# Rab3GAP1 (Rab3 GTPase-activating protein catalytic subunit) in Drosophila melanogaster [Q9VQ26]

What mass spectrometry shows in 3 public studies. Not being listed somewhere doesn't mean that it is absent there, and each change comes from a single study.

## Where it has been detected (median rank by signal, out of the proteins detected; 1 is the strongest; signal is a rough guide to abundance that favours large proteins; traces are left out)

* S2R+ cells — no. 1600 of 4200 (1 study)
* prepupa — no. 3700 of 6900 (1 study)

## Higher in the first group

* dissected guts of adult female Drosophila melanogaster; P. entomophila infection (16 h) vs uninfected: 1.9x (n=5)